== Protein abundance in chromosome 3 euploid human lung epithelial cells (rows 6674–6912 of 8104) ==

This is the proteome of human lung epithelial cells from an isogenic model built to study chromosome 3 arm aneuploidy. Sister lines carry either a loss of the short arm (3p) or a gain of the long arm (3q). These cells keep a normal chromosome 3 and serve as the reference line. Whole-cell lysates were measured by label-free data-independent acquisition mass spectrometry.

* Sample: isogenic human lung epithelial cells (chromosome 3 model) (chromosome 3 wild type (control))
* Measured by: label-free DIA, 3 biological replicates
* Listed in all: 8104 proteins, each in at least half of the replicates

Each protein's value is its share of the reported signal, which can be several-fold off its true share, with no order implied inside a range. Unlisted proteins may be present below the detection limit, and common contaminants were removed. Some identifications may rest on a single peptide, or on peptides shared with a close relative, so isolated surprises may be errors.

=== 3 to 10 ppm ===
* ABHD13 [Q7L211]
* ABHD17B [Q5VST6]
* ACAD11 [Q709F0]
* ACSS1 [Q9NUB1]
* ACTMAP [Q5BKX5]
* AGAP3 [Q96P47]
* AGTPBP1 [Q9UPW5]
* AHDC1 [Q5TGY3]
* ALAS1 [P13196]
* ALKBH1 [Q13686]
* AMOTL1 [Q8IY63]
* ANKRD52 [Q8NB46]
* AP5M1 [Q9H0R1]
* APBB2 [Q92870]
* ARFRP1 [Q13795]
* ARHGAP19 [Q14CB8]
* ARL14EP [Q8N8R7]
* ARNT [P27540]
* ASPM [Q8IZT6]
* ASXL2 [Q76L83]
* ATAD5 [Q96QE3]
* ATF2 [P15336]
* ATP13A2 [Q9NQ11]
* AXDND1 [Q5T1B0]
* BCAS3 [Q9H6U6]
* BIRC5 [O15392]
* BLTP3B [A0JNW5]
* BRD9 [Q9H8M2]
* BTN2A1 [Q7KYR7]
* C19orf12 [Q9NSK7]
* C2orf76 [Q3KRA6]
* C6orf89 [Q6UWU4]
* C7orf25 [Q9BPX7]
* CAMK1 [Q14012]
* CAMKK2 [Q96RR4]
* CARMIL2 [Q6F5E8]
* CASKIN2 [Q8WXE0]
* CASTOR2 [A6NHX0]
* CCNE2 [O96020]
* CCP110 [O43303]
* CDA [P32320]
* CDC42BPA [Q5VT25]
* CDC42SE1 [Q9NRR8]
* CDS1 [Q92903]
* CDT1 [Q9H211]
* CENPM [Q9NSP4]
* CIB1 [Q99828]
* CLK4 [Q9HAZ1]
* CNTROB [Q8N137]
* COPZ2 [Q9P299]
* CTC1 [Q2NKJ3]
* CTNNAL1 [Q9UBT7]
* DAAM1 [Q9Y4D1]
* DHRS13 [Q6UX07]
* DIPK2A [Q8NDZ4]
* DIS3L [Q8TF46]
* DNAJC16 [Q9Y2G8]
* DPH3 [Q96FX2]
* DPP8 [Q6V1X1]
* DTD2 [Q96FN9]
* DTX2 [Q86UW9]
* DUSP1 [P28562]
* DUSP14 [O95147]
* EIF4E3 [Q8N5X7]
* EMB [Q6PCB8]
* ERICH3 [Q5RHP9]
* ETV3 [P41162]
* FAM111A [Q96PZ2]
* FASTKD3 [Q14CZ7]
* FBXW11 [Q9UKB1]
* FGF2 [P09038]
* FSTL3 [O95633]
* GABPB2 [Q8TAK5]
* GFPT2 [O94808]
* GGNBP2 [Q9H3C7]
* GID4 [Q8IVV7]
* GJA1 [P17302]
* GLT8D1 [Q68CQ7]
* GNPDA2 [Q8TDQ7]
* GRB10 [Q13322]
* IFI44 [Q8TCB0]
* IFT88 [Q13099]
* IGFBP5 [P24593]
* IGSF3 [O75054]
* IL1B [P01584]
* IQGAP2 [Q13576]
* JAK1 [P23458]
* KANSL2 [Q9H9L4]
* KCNN4 [O15554]
* KCTD5 [Q9NXV2]
* KDELR3 [O43731]
* KDM5A [P29375]
* KDM5B [Q9UGL1]
* KHK [P50053]
* KLHL13 [Q9P2N7]
* L3MBTL3 [Q96JM7]
* LCMT2 [O60294]
* LENG9 [Q96B70]
* LMBRD1 [Q9NUN5]
* LMO4 [P61968]
* LRRC41 [Q15345]
* LRRK2 [Q5S007]
* MAML1 [Q92585]
* MAN1B1 [Q9UKM7]
* MAP4K3 [Q8IVH8]
* MAPKBP1 [O60336]
* MARCHF6 [O60337]
* MCM10 [Q7L590]
* MCOLN1 [Q9GZU1]
* MCRIP2 [Q9BUT9]
* MCUB [Q9NWR8]
* MED7 [O43513]
* METAP1D [Q6UB28]
* METTL26 [Q96S19]
* Mgu [P10746]
* MICB [Q29980]
* MKRN1 [Q9UHC7]
* MROH1 [Q8NDA8]
* MSRB3 [Q8IXL7]
* MTMR3 [Q13615]
* MTRES1 [Q9P0P8]
* MUTYH [Q9UIF7]
* MYORG [Q6NSJ0]
* NAAA [Q02083]
* NEU1 [Q99519]
* NGRN [Q9NPE2]
* NHERF2 [Q15599]
* NKAPD1 [Q6ZUT1]
* NKTR [P30414]
* NPAT [Q14207]
* NPRL3 [Q12980]
* NSUN6 [Q8TEA1]
* NUDT14 [O95848]
* NUDT18 [Q6ZVK8]
* OCC1 [Q8TAD7]
* OGFOD2 [Q6N063]
* OIP5 [O43482]
* PAFAH2 [Q99487]
* PAN2 [Q504Q3]
* PCMTD1 [Q96MG8]
* PDE7A [Q13946]
* PEAR1 [Q5VY43]
* PHLDB3 [Q6NSJ2]
* PIAS1 [O75925]
* PIGA [P37287]
* PIGP [P57054]
* PKNOX1 [P55347]
* PLAGL2 [Q9UPG8]
* PLEKHA6 [Q9Y2H5]
* PNPLA4 [P41247]
* PPT2 [Q9UMR5]
* PRXL2C [Q7RTV5]
* PSRC1 [Q6PGN9]
* PTER [Q96BW5]
* PTPN13 [Q12923]
* PTPRG [P23470]
* PUSL1 [Q8N0Z8]
* PYROXD1 [Q8WU10]
* PYURF [Q96I23]
* RBBP8 [Q99708]
* RGP1 [Q92546]
* RGS3 [P49796]
* RNF138 [Q8WVD3]
* RNF139 [Q8WU17]
* RNF149 [Q8NC42]
* RNFT1 [Q5M7Z0]
* RPP25 [Q9BUL9]
* RSPRY1 [Q96DX4]
* RUSF1 [Q96GQ5]
* SAC3D1 [A6NKF1]
* SCEL [O95171]
* SEC14L4 [Q9UDX3]
* SENP2 [Q9HC62]
* SENP8 [Q96LD8]
* SETD1B [Q9UPS6]
* SFR1 [Q86XK3]
* SIAH1 [Q8IUQ4]
* SIPA1L3 [O60292]
* SIX4 [Q9UIU6]
* SLC25A51 [Q9H1U9]
* SLC2A3 [P11169]
* SLC2A5 [P22732]
* SLC35C2 [Q9NQQ7]
* SLC6A9 [P48067]
* SLC7A11 [Q9UPY5]
* SMCR8 [Q8TEV9]
* SMYD4 [Q8IYR2]
* SNRNP35 [Q16560]
* SNUPN [O95149]
* SPARC [P09486]
* SPATA32 [Q96LK8]
* SPICE1 [Q8N0Z3]
* SRGAP3 [O43295]
* SRR [Q9GZT4]
* STBD1 [O95210]
* STX3 [Q13277]
* SWI5 [Q1ZZU3]
* SYNGR1 [O43759]
* TAB3 [Q8N5C8]
* TADA2B [Q86TJ2]
* TAF5L [O75529]
* TCF25 [Q9BQ70]
* TEDC1 [Q86SX3]
* TEPSIN [Q96N21]
* TFAP4 [Q01664]
* THTPA [Q9BU02]
* TMEM101 [Q96IK0]
* TMEM120A [Q9BXJ8]
* TMEM184B [Q9Y519]
* TMEM268 [Q5VZI3]
* TMEM63C [Q9P1W3]
* TNRC6A [Q8NDV7]
* TPST2 [O60704]
* TRAF4 [Q9BUZ4]
* TRIO [O75962]
* TRPC4AP [Q8TEL6]
* TTC12 [Q9H892]
* TTC17 [Q96AE7]
* TXNDC16 [Q9P2K2]
* TYW3 [Q6IPR3]
* UBE2E2 [Q96LR5]
* UBXN8 [O00124]
* UMAD1 [C9J7I0]
* VHL [P40337]
* WDFY2 [Q96P53]
* XRCC3 [O43542]
* XYLT2 [Q9H1B5]
* YOD1 [Q5VVQ6]
* ZBTB2 [Q8N680]
* ZC3H3 [Q8IXZ2]
* ZDHHC4 [Q9NPG8]
* ZGPAT [Q8N5A5]
* ZHX2 [Q9Y6X8]
* ZNF362 [Q5T0B9]
* ZNF48 [Q96MX3]
* ZNF552 [Q9H707]
* ZNF627 [Q7L945]
* ZNF724 [A8MTY0]
* ZSCAN18 [Q8TBC5]